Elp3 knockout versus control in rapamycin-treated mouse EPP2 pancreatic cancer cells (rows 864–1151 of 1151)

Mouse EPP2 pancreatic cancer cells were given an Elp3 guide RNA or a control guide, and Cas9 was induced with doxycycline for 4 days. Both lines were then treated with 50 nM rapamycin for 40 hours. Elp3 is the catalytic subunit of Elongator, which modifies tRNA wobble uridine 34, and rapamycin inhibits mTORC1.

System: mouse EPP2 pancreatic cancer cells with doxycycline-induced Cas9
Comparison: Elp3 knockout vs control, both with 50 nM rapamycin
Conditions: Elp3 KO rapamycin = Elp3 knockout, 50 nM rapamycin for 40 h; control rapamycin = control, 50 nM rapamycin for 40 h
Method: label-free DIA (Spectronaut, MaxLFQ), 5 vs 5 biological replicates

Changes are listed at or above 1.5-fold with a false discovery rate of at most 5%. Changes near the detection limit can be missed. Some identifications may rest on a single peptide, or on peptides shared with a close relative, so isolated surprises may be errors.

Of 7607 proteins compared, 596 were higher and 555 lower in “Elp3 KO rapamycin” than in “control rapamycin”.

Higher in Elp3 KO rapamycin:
Bmp2k – BMP-2-inducible protein kinase | 1.6×, q=0.01
Dhrsx – Polyprenol dehydrogenase | 1.6×, q=0.003
2200002D01Rik – RIKEN cDNA 2200002D01 gene | 1.6×, q=0.009
Synj1 – Synaptojanin-1 | 1.6×, q=0.002
Cisd2 – CDGSH iron-sulfur domain-containing protein 2 | 1.6×, q=0.002
Golga7 – Golgin subfamily A member 7 | 1.6×, q=0.03
Arf2 – ADP-ribosylation factor 2 | 1.6×, q=0.02
Dnajc19 – Mitochondrial import inner membrane translocase subunit TIM14 | 1.6×, q=0.002
Fhl2 – Four and a half LIM domains protein 2 | 1.6×, q=0.004
Tecpr1 – Tectonin beta-propeller repeat-containing protein 1 | 1.6×, q=0.002
Gdi1 – Rab GDP dissociation inhibitor alpha | 1.6×, q=0.0008
Capg – Macrophage-capping protein | 1.6×, q=0.0005
Gcc1 – GRIP and coiled-coil domain-containing protein 1 | 1.6×, q=0.003
Ric8a – Chaperone Ric-8A | 1.6×, q=0.0004
Riok3 – Serine/threonine-protein kinase RIO3 | 1.6×, q=0.0006
Crat – Carnitine O-acetyltransferase | 1.6×, q=0.003
Nmrk1 – Nicotinamide riboside kinase 1 | 1.6×, q=0.01
Ankrd13b – Ankyrin repeat domain-containing protein 13B | 1.6×, q=0.03
Kdelr2 – ER lumen protein-retaining receptor 2 | 1.6×, q=0.01
Rufy1 – RUN and FYVE domain-containing protein 1 | 1.6×, q=0.0006
Mfsd10 – Major facilitator superfamily domain-containing protein 10 | 1.6×, q=0.003
Nucb1 – Nucleobindin-1 | 1.6×, q=0.007
Acap3 – Arf-GAP with coiled-coil, ANK repeat and PH domain-containing protein | 1.6×, q=0.04
Ppp3r1 – Calcineurin subunit B type 1 | 1.6×, q=0.05
Egfr – Epidermal growth factor receptor | 1.6×, q=0.004
Mthfd2 – Bifunctional methylenetetrahydrofolate dehydrogenase/cyclohydrolase, mitochondrial | 1.6×, q=0.0009
Galk2 – N-acetylgalactosamine kinase | 1.6×, q=0.002
Gsto1 – Glutathione S-transferase omega-1 | 1.6×, q=0.001
Kif13a – Kinesin-like protein KIF13A | 1.6×, q=0.02
Phgdh – D-3-phosphoglycerate dehydrogenase | 1.6×, q=0.0006
Pip4k2c – Phosphatidylinositol 5-phosphate 4-kinase type-2 gamma | 1.6×, q=0.0004
Slk – STE20-like serine/threonine-protein kinase | 1.6×, q=0.0006
Pdia5 – Protein disulfide-isomerase A5 | 1.6×, q=0.0006
Soat1 – Sterol O-acyltransferase 1 | 1.6×, q=0.02
Ern1 – Serine/threonine-protein kinase/endoribonuclease IRE1 | 1.6×, q=0.005
C1galt1 – Glycoprotein-N-acetylgalactosamine 3-beta-galactosyltransferase 1 | 1.6×, q=0.003
Stxbp3 – Syntaxin-binding protein 3 | 1.6×, q=0.0004
Triobp – TRIO and F-actin-binding protein | 1.6×, q=0.0004
Psat1 – Phosphoserine aminotransferase | 1.6×, q=0.0004
Myh9 – Myosin-9 | 1.6×, q=0.0005
Rasa3 – Ras GTPase-activating protein 3 | 1.6×, q=0.005
Tex264 – Testis-expressed protein 264 homolog | 1.6×, q=0.002
Actn4 – Alpha-actinin-4 | 1.6×, q=0.01
Rnf14 – E3 ubiquitin-protein ligase RNF14 | 1.6×, q=0.0009
Ccndbp1 – Cyclin-D1-binding protein 1 | 1.6×, q=0.03
Myadm – Myeloid-associated differentiation marker | 1.6×, q=0.03
Galc – Galactocerebrosidase | 1.6×, q=0.02
Ap1g2 – AP-1 complex subunit gamma-like 2 | 1.6×, q=0.0004
Alg11 – GDP-Man:Man(3)GlcNAc(2)-PP-Dol alpha-1,2-mannosyltransferase | 1.6×, q=0.002
Mief1 – Mitochondrial dynamics protein MID51 | 1.6×, q=0.005
Iba57 – Iron-sulfur cluster assembly factor IBA57, mitochondrial | 1.6×, q=0.005
Rnh1 – Ribonuclease inhibitor | 1.6×, q=0.003
Dstyk – Dual serine/threonine and tyrosine protein kinase | 1.6×, q=0.01
Hsd17b11 – Estradiol 17-beta-dehydrogenase 11 | 1.6×, q=0.003
Rin1 – Ras and Rab interactor 1 | 1.6×, q=0.001
Lpp – Lipoma-preferred partner homolog | 1.6×, q=0.002
Yipf5 – Protein YIPF5 | 1.6×, q=0.003
Flot2 – Flotillin-2 | 1.6×, q=0.04
Adam15 – Disintegrin and metalloproteinase domain-containing protein 15 | 1.6×, q=0.04
Eml1 – Echinoderm microtubule-associated protein-like 1 | 1.6×, q=0.0009
Crip1 – Cysteine-rich protein 1 | 1.6×, q=0.001
Arhgdib – Rho GDP-dissociation inhibitor 2 | 1.6×, q=0.003
Dnm1 – Dynamin-1 | 1.6×, q=0.002
Ogdhl – oxoglutarate dehydrogenase (succinyl-transferring) | 1.6×, q=0.005
Brox – BRO1 domain-containing protein BROX | 1.6×, q=0.0005
Dpy19l1 – Protein C-mannosyl-transferase DPY19L1 | 1.6×, q=0.01
Ero1a – ERO1-like protein alpha | 1.6×, q=0.003
Mthfd1l – Monofunctional C1-tetrahydrofolate synthase, mitochondrial | 1.6×, q=0.0004
Rasa1 – RAS p21 protein activator 1 | 1.6×, q=0.0005
Flrt2 – Leucine-rich repeat transmembrane protein FLRT2 | 1.6×, q=0.01
Eml2 – Echinoderm microtubule-associated protein-like 2 | 1.6×, q=0.005
Wdr44 – WD repeat-containing protein 44 | 1.6×, q=0.01
Pgm2l1 – Glucose 1,6-bisphosphate synthase | 1.6×, q=0.002
Abhd16a – Phosphatidylserine lipase ABHD16A | 1.6×, q=0.0006
Tmem41b – Transmembrane protein 41B | 1.6×, q=0.03
Atg14 – Beclin 1-associated autophagy-related key regulator | 1.6×, q=0.01
Ugp2 – UTP--glucose-1-phosphate uridylyltransferase | 1.6×, q=0.001
Myh11 – Myosin-11 | 1.6×, q=0.002
Mlkl – Mixed lineage kinase domain-like protein | 1.6×, q=0.001
Atl1 – Atlastin-1 | 1.5×, q=0.001
Wipi1 – WD repeat domain phosphoinositide-interacting protein 1 | 1.5×, q=0.0005
Itpr3 – Inositol 1,4,5-trisphosphate-gated calcium channel ITPR3 | 1.5×, q=0.001
Sh2d5 – SH2 domain-containing protein 5 | 1.5×, q=0.003
Sox9 – Transcription factor SOX-9 | 1.5×, q=0.03
Flnb – Filamin-B | 1.5×, q=0.006
Map3k2 – Mitogen-activated protein kinase kinase kinase 2 | 1.5×, q=0.002
Myof – Myoferlin | 1.5×, q=0.003
Dnajb4 – DnaJ homolog subfamily B member 4 | 1.5×, q=0.0007
Wars1 – Tryptophan--tRNA ligase, cytoplasmic | 1.5×, q=0.0008
Zfp53 – KRAB-containing zinc-finger protein KRAZ1 | 1.5×, q=0.04
Bcat1 – Branched-chain-amino-acid aminotransferase, cytosolic | 1.5×, q=0.01
Agap1 – Arf-GAP with GTPase, ANK repeat and PH domain-containing protein 1 | 1.5×, q=0.005
Tusc1 – Tumor suppressor candidate gene 1 protein homolog | 1.5×, q=0.02
Atp6v1b2 – V-type proton ATPase subunit B, brain isoform | 1.5×, q=0.0007
Diaph2 – Protein diaphanous homolog 2 | 1.5×, q=0.008
Hint2 – Adenosine 5'-monophosphoramidase HINT2 | 1.5×, q=0.02
Cap1 – Adenylyl cyclase-associated protein 1 | 1.5×, q=0.001
Lpgat1 – Acyl-CoA:lysophosphatidylglycerol acyltransferase 1 | 1.5×, q=0.005
Lrrc8c – Volume-regulated anion channel subunit LRRC8C | 1.5×, q=0.01
Tgfbrap1 – Transforming growth factor-beta receptor-associated protein 1 | 1.5×, q=0.007
Ank1 – Ankyrin-1 | 1.5×, q=0.004
Akr1b7 – Aldo-keto reductase family 1 member B7 | 1.5×, q=0.002
Pccb – Propionyl-CoA carboxylase beta chain, mitochondrial | 1.5×, q=0.003
Psen1 – Presenilin-1 | 1.5×, q=0.007
Csrp1 – Cysteine and glycine-rich protein 1 | 1.5×, q=0.004
Rrm2b – Ribonucleoside-diphosphate reductase subunit M2 B | 1.5×, q=0.05
C1galt1c1 – C1GALT1-specific chaperone 1 | 1.5×, q=0.01
Fam83g – Protein FAM83G | 1.5×, q=0.03
B3galt6 – Beta-1,3-galactosyltransferase 6 | 1.5×, q=0.002
Mcu – Calcium uniporter protein, mitochondrial | 1.5×, q=0.001
Rab5c – Ras-related protein Rab-5C | 1.5×, q=0.0004
Flad1 – FAD synthase | 1.5×, q=0.0005
Clptm1l – Lipid scramblase CLPTM1L | 1.5×, q=0.002
Selenoh – Selenoprotein H | 1.5×, q=0.03
B3galnt1 – UDP-GalNAc:beta-1,3-N-acetylgalactosaminyltransferase 1 | 1.5×, q=0.004
Gfpt2 – Glutamine--fructose-6-phosphate aminotransferase [isomerizing] 2 | 1.5×, q=0.0007
Asap1 – Arf-GAP with SH3 domain, ANK repeat and PH domain-containing protein 1 | 1.5×, q=0.0006
Uckl1 – Uridine-cytidine kinase-like 1 | 1.5×, q=0.0009
Scly – Selenocysteine lyase | 1.5×, q=0.004
Ifi35 – Interferon-induced 35 kDa protein homolog | 1.5×, q=0.03
Lrp1 – Prolow-density lipoprotein receptor-related protein 1 | 1.5×, q=0.01
Hspa4l – Heat shock 70 kDa protein 4L | 1.5×, q=0.002
Mthfs – 5-formyltetrahydrofolate cyclo-ligase | 1.5×, q=0.04
Epb41l1 – Band 4.1-like protein 1 | 1.5×, q=0.002
Ifit1 – Antiviral innate immune response effector IFIT1 | 1.5×, q=0.05
Myo1e – Unconventional myosin-Ie | 1.5×, q=0.003
Gmppa – Mannose-1-phosphate guanylyltransferase regulatory subunit alpha | 1.5×, q=0.0006
Tmem68 – DGAT1/2-independent enzyme synthesizing storage lipids | 1.5×, q=0.02
Prxl2c – Peroxiredoxin-like 2C | 1.5×, q=0.003
Mocs2 – Molybdopterin synthase catalytic subunit | 1.5×, q=0.02
Plcd3 – 1-phosphatidylinositol 4,5-bisphosphate phosphodiesterase delta-3 | 1.5×, q=0.002
Igfbp4 – Insulin-like growth factor-binding protein 4 | 1.5×, q=0.006
Aco2 – Aconitate hydratase, mitochondrial | 1.5×, q=0.002
Prr14 – Proline-rich protein 14 | 1.5×, q=0.008
Erlin2 – Erlin-2 | 1.5×, q=0.002
Calu – Calumenin | 1.5×, q=0.005
Bltp3b – Bridge-like lipid transfer protein family member 3B | 1.5×, q=0.003
Palld – Palladin | 1.5×, q=0.003
Wars2 – Tryptophan--tRNA ligase, mitochondrial | 1.5×, q=0.002
Suox – Sulfite oxidase, mitochondrial | 1.5×, q=0.007
Dnajc25 – DnaJ homolog subfamily C member 25 | 1.5×, q=0.005
Traf5 – TNF receptor-associated factor 5 | 1.5×, q=0.003
Atg16l1 – Autophagy-related protein 16-1 | 1.5×, q=0.007
Ptgfrn – Prostaglandin F2 receptor negative regulator | 1.5×, q=0.002
Myl6 – Myosin light polypeptide 6 | 1.5×, q=0.02
Inf2 – Inverted formin-2 | 1.5×, q=0.0004
Ctsb – Cathepsin B | 1.5×, q=0.005
Pacsin3 – Protein kinase C and casein kinase II substrate protein 3 | 1.5×, q=0.03
Zfyve1 – Zinc finger FYVE domain-containing protein 1 | 1.5×, q=0.006
Prkar1a – cAMP-dependent protein kinase type I-alpha regulatory subunit | 1.5×, q=0.0006
Fem1aa – Protein fem-1 homolog A-A | 1.5×, q=0.03
Dennd4a – DENN/MADD domain containing 4A | 1.5×, q=0.002
Cr1l – Complement component receptor 1-like protein | 1.5×, q=0.01
Slc30a9 – Proton-coupled zinc antiporter SLC30A9, mitochondrial | 1.5×, q=0.002
Asap2 – Arf-GAP with SH3 domain, ANK repeat and PH domain-containing protein 2 | 1.5×, q=0.0006
Vps52 – Vacuolar protein sorting-associated protein 52 homolog | 1.5×, q=0.0005
Arhgap22 – Rho GTPase-activating protein 22 | 1.5×, q=0.003
Iqgap1 – Ras GTPase-activating-like protein IQGAP1 | 1.5×, q=0.002
B4galt5 – Beta-1,4-galactosyltransferase 5 | 1.5×, q=0.04
Eeig2 – EEIG family member 2 | 1.5×, q=0.04
Ssr4 – Translocon-associated protein subunit delta | 1.5×, q=0.005
Ankib1 – Ankyrin repeat and IBR domain-containing protein 1 | 1.5×, q=0.009
Bcs1l – Mitochondrial chaperone BCS1 | 1.5×, q=0.0009
Ece1 – Endothelin-converting enzyme 1 | 1.5×, q=0.03
Capns1 – Calpain small subunit 1 | 1.5×, q=0.001
Gss – Glutathione synthetase | 1.5×, q=0.0007
Abcd3 – ATP-binding cassette sub-family D member 3 | 1.5×, q=0.0009

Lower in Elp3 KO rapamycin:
Espl1 – Separin | 1.6×, q=0.009
Prdx6 – Peroxiredoxin-6 | 1.6×, q=0.01
5430403G16Rik – RIKEN cDNA 5430403G16 gene | 1.6×, q=0.02
Xrcc4 – DNA repair protein XRCC4 | 1.6×, q=0.003
Zfand6 – AN1-type zinc finger protein 6 | 1.6×, q=0.003
Usp45 – Ubiquitin carboxyl-terminal hydrolase 45 | 1.6×, q=0.01
Chek1 – Serine/threonine-protein kinase Chk1 | 1.6×, q=0.001
Setx – Probable helicase senataxin | 1.6×, q=0.002
Zc3h14 – Zinc finger CCCH domain-containing protein 14 | 1.6×, q=0.0006
Chd8 – Chromodomain-helicase-DNA-binding protein 8 | 1.6×, q=0.0004
Ift74 – Intraflagellar transport protein 74 homolog | 1.6×, q=0.02
Eif4e2 – Eukaryotic translation initiation factor 4E type 2 | 1.6×, q=0.001
Orc1 – Origin recognition complex subunit 1 | 1.6×, q=0.003
Smpdl3b – Acid sphingomyelinase-like phosphodiesterase 3b | 1.6×, q=0.009
Siva1 – Apoptosis regulatory protein Siva | 1.6×, q=0.02
Vps13a – Intermembrane lipid transfer protein VPS13A | 1.6×, q=0.0006
Nsdhl – Sterol-4-alpha-carboxylate 3-dehydrogenase, decarboxylating | 1.6×, q=0.007
Rpgrip1l – Protein fantom | 1.6×, q=0.01
Sap30bp – SAP30-binding protein | 1.6×, q=0.003
Sfr1 – Swi5-dependent recombination DNA repair protein 1 homolog | 1.6×, q=0.01
Ube2o – (E3-independent) E2 ubiquitin-conjugating enzyme UBE2O | 1.6×, q=0.0004
Dnttip2 – Deoxynucleotidyltransferase terminal-interacting protein 2 | 1.6×, q=0.002
Zfp217 – Zinc finger protein 217 | 1.6×, q=0.006
Vrk3 – Serine/threonine-protein kinase VRK3 | 1.6×, q=0.002
Ckap2 – Cytoskeleton-associated protein 2 | 1.6×, q=0.005
Rbmxl1 – RNA binding motif protein, X-linked-like-1 | 1.6×, q=0.02
Hikeshi – Protein Hikeshi | 1.6×, q=0.03
Srsf7 – Serine/arginine-rich splicing factor 7 | 1.6×, q=0.008
Tor1aip2 – Torsin-1A-interacting protein 2 | 1.6×, q=0.002
Tdp2 – Tyrosyl-DNA phosphodiesterase 2 | 1.6×, q=0.001
Cetn3 – Centrin-3 | 1.6×, q=0.003
Rpap2 – Putative RNA polymerase II subunit B1 CTD phosphatase Rpap2 | 1.6×, q=0.001
Ift27 – Intraflagellar transport protein 27 homolog | 1.6×, q=0.02
Ncapg – Non-SMC condensin I complex, subunit G | 1.6×, q=0.0005
Mphosph10 – U3 small nucleolar ribonucleoprotein protein MPP10 | 1.6×, q=0.02
Coq7 – NADPH-dependent 3-demethoxyubiquinone 3-hydroxylase, mitochondrial | 1.5×, q=0.01
Mif – Macrophage migration inhibitory factor | 1.5×, q=0.03
Pola1 – DNA polymerase alpha catalytic subunit | 1.5×, q=0.0009
Gins3 – DNA replication complex GINS protein PSF3 | 1.5×, q=0.01
Tsen34 – tRNA-splicing endonuclease subunit Sen34 | 1.5×, q=0.002
Zfp395 – Zinc finger protein 395 | 1.5×, q=0.02
Lmnb1 – Lamin-B1 | 1.5×, q=0.001
Cdc34 – Ubiquitin-conjugating enzyme E2 R1 | 1.5×, q=0.0006
Gcc2 – GRIP and coiled-coil domain-containing protein 2 | 1.5×, q=0.002
Strbp – Spermatid perinuclear RNA-binding protein | 1.5×, q=0.0009
Ppp4r3b – Serine/threonine-protein phosphatase 4 regulatory subunit 3B | 1.5×, q=0.001
Qser1 – Glutamine and serine-rich protein 1 | 1.5×, q=0.001
Ldb1 – LIM domain-binding protein 1 | 1.5×, q=0.002
Ptprn – Receptor-type tyrosine-protein phosphatase-like N | 1.5×, q=0.03
Ndufaf2 – NADH dehydrogenase [ubiquinone] 1 alpha subcomplex assembly factor 2 | 1.5×, q=0.001
Rad54b – DNA repair and recombination protein RAD54B | 1.5×, q=0.04
Morf4l2 – Mortality factor 4-like protein 2 | 1.5×, q=0.005
Atr – Serine/threonine-protein kinase ATR | 1.5×, q=0.002
Kdm3a – Lysine-specific demethylase 3A | 1.5×, q=0.002
Cwc27 – Spliceosome-associated protein CWC27 homolog | 1.5×, q=0.0009
Tinf2 – TERF1-interacting nuclear factor 2 | 1.5×, q=0.003
Hgh1 – Protein HGH1 homolog | 1.5×, q=0.01
Rilpl2 – RILP-like protein 2 | 1.5×, q=0.02
Vcam1 – Vascular cell adhesion protein 1 | 1.5×, q=0.04
Syne2 – Nesprin-2 | 1.5×, q=0.0009
Sbno2 – Protein strawberry notch homolog 2 | 1.5×, q=0.01
Dusp11 – RNA/RNP complex-1-interacting phosphatase | 1.5×, q=0.02
Mvk – Mevalonate kinase | 1.5×, q=0.009
Rlf – Rearranged L-myc fusion sequence | 1.5×, q=0.003
Eif3j1 – Eukaryotic translation initiation factor 3 subunit J-A | 1.5×, q=0.02
Akirin2 – Akirin-2 | 1.5×, q=0.002
Pold1 – DNA polymerase delta catalytic subunit | 1.5×, q=0.002
Zfp971 – Zinc finger protein 971 | 1.5×, q=0.01
Pibf1 – Progesterone immunomodulatory binding factor 1 | 1.5×, q=0.008
Mea1 – Male-enhanced antigen 1 | 1.5×, q=0.03
Lsm4 – U6 snRNA-associated Sm-like protein LSm4 | 1.5×, q=0.006
Mga – MAX gene-associated protein | 1.5×, q=0.002
Znf106 – Zinc finger protein 106 | 1.5×, q=0.01
Urm1 – Ubiquitin-related modifier 1 | 1.5×, q=0.02
Tfap2a – Transcription factor AP-2-alpha | 1.5×, q=0.04
Ldlr – Low-density lipoprotein receptor | 1.5×, q=0.002
Utp14b – U3 small nucleolar RNA-associated protein 14 homolog B | 1.5×, q=0.006
Mcm8 – DNA helicase MCM8 | 1.5×, q=0.02
Fbxo28 – F-box only protein 28 | 1.5×, q=0.01
Nsa2 – Ribosome biogenesis protein NSA2 homolog | 1.5×, q=0.005
Gm14124 – Predicted gene 14124 | 1.5×, q=0.007
Bud31 – Protein BUD31 homolog | 1.5×, q=0.002
Ppm1g – Protein phosphatase 1G | 1.5×, q=0.002
Q9CRC3 – UPF0235 protein C15orf40 homolog | 1.5×, q=0.03
Rps6ka6 – Ribosomal protein S6 kinase alpha-6 | 1.5×, q=0.01
Nvl – Nuclear valosin-containing protein-like | 1.5×, q=0.001
Hpf1 – Histone PARylation factor 1 | 1.5×, q=0.005
Fam117a – Protein FAM117A | 1.5×, q=0.03
Znf143 – Zinc finger protein 143 | 1.5×, q=0.01
Dzip3 – E3 ubiquitin-protein ligase DZIP3 | 1.5×, q=0.004
Nsmce1 – Non-structural maintenance of chromosomes element 1 homolog | 1.5×, q=0.002
Dmac2 – Distal membrane-arm assembly complex protein 2 | 1.5×, q=0.04
Dsn1 – Kinetochore-associated protein DSN1 homolog | 1.5×, q=0.01
Wdr33 – pre-mRNA 3' end processing protein WDR33 | 1.5×, q=0.0006
Tcf25 – Ribosome quality control complex subunit TCF25 | 1.5×, q=0.001
Mtbp – Mdm2-binding protein | 1.5×, q=0.003
Paat – ATPase PAAT | 1.5×, q=0.01
Tpr – Nucleoprotein TPR | 1.5×, q=0.004
St13 – Hsc70-interacting protein | 1.5×, q=0.002
Lama5 – Laminin subunit alpha-5 | 1.5×, q=0.006
Marchf7 – E3 ubiquitin-protein ligase MARCHF7 | 1.5×, q=0.01
Ncapd2 – Condensin complex subunit 1 | 1.5×, q=0.0004
Srsf4 – Serine/arginine-rich splicing factor 4 | 1.5×, q=0.0006
Casp3 – Caspase-3 | 1.5×, q=0.002
Gemin7 – Gem-associated protein 7 | 1.5×, q=0.02
Mad2l1 – Mitotic spindle assembly checkpoint protein MAD2A | 1.5×, q=0.001
Nom1 – Nucleolar MIF4G domain-containing protein 1 | 1.5×, q=0.0008
Nup43 – Nucleoporin Nup43 | 1.5×, q=0.003
Pop1 – Processing of 1, ribonuclease P/MRP family, (S. cerevisiae) | 1.5×, q=0.002
Znf462 – Zinc finger protein 462 | 1.5×, q=0.001
Tcf4 – Transcription factor 4 | 1.5×, q=0.02
Lmnb2 – Lamin-B2 | 1.5×, q=0.005
Rcbtb2 – RCC1 and BTB domain-containing protein 2 | 1.5×, q=0.001
Ing1 – Inhibitor of growth protein 1 | 1.5×, q=0.007
Eif3k – Eukaryotic translation initiation factor 3 subunit K | 1.5×, q=0.008
Pno1 – RNA-binding protein PNO1 | 1.5×, q=0.002
Pwwp2a – PWWP domain-containing protein 2A | 1.5×, q=0.03
Dnaja1 – DnaJ homolog subfamily A member 1 | 1.5×, q=0.001
Eif4a3 – Eukaryotic initiation factor 4A-III | 1.5×, q=0.002
Spdl1 – Protein Spindly | 1.5×, q=0.005
Bud23 – 18S rRNA (guanine-N(7))-methyltransferase | 1.5×, q=0.002